Title: Exopolysaccharide phosphotransferase SCO2594 (SCO2594) in Streptomyces coelicolor

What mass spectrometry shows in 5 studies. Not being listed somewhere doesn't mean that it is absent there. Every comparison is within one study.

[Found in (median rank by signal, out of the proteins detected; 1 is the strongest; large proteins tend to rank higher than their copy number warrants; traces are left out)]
- cultured cells	#430 of 1800 (3 studies, 370 to 1100)

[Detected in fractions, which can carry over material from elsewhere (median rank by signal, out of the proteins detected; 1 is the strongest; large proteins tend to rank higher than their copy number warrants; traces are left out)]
- cultured cells, 70S ribosome fraction	#96 of 390 (1 study)

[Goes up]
- strain 2H1A vs wild type [Streptomyces coelicolor colonies grown on SFM agar]: 2.3x (n=3)
- strain 2H1I vs wild type [Streptomyces coelicolor colonies grown on SFM agar]: 3.6x (n=3)
- strain 8H1B vs wild type [Streptomyces coelicolor colonies grown on SFM agar]: 1.7x (n=3)
- strain 9H1A vs wild type [Streptomyces coelicolor colonies grown on SFM agar]: 5.7x (n=3)
- strain 9H1B vs wild type [Streptomyces coelicolor colonies grown on SFM agar]: 3.3x (n=3)
- wblC deletion vs wild type, both treated with tetracycline [70S ribosome fractions from Streptomyces coelicolor A3(2) wblC deletion mutant cells vs 70S ribosome fractions from wild-type Streptomyces coelicolor A3(2) cells]: 2.1x (n=4)

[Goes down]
- 41 h vs 29 h after inoculation (after vs before phosphate depletion) [mycelium of Streptomyces coelicolor M145 from batch fermentations]: 2.2x (n=3)
- 65 h vs 33 h after inoculation (after vs before phosphate depletion) [mycelium of Streptomyces coelicolor M1152 from batch fermentations]: 3.8x (n=3)